**Krt76, Keratin, type II cytoskeletal 2 oral in Mus musculus [Q3UV17]**

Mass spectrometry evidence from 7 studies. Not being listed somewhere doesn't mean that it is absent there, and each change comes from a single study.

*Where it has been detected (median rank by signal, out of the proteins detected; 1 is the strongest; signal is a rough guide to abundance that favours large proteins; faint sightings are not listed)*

• tear fluid  no. 9 of 1100 (1 study)
• saliva  no. 20 of 2700 (1 study)
• oral lavage  no. 15 of 200 (1 study)

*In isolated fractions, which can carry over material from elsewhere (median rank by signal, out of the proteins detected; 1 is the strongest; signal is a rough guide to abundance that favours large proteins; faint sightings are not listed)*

• keratinocytes, culture medium  no. 64 of 330 (1 study)

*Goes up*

• kidney of C57BL/6J mice; 4 weeks vs 1 week of age: 2.1-fold (n=10)
• paw skin (dermis and epidermis) of C57BL/6J mice; 14-week-old vs 4-week-old females: 2.5-fold (n=4)

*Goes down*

• back skin of adult mice; anti-IL-17RA antibody vs vehicle gel, both with imiquimod: 2.8-fold (n=6)